## Uncharacterized protein (GOLM1) in Gallus gallus

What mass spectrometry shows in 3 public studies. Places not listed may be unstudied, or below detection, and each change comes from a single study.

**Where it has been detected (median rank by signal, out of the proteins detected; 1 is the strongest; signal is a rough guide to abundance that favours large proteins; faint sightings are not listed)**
  bursa of Fabricius (Gallus gallus with Reticuloendotheliosis virus); #970 of 5600 (1 study)
  midbrain; #3200 of 5800 (1 study)

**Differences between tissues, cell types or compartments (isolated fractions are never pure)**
  migrasomes (collagen) vs cell body [Gallus gallus embryo cells]: 2.4x higher (n=3)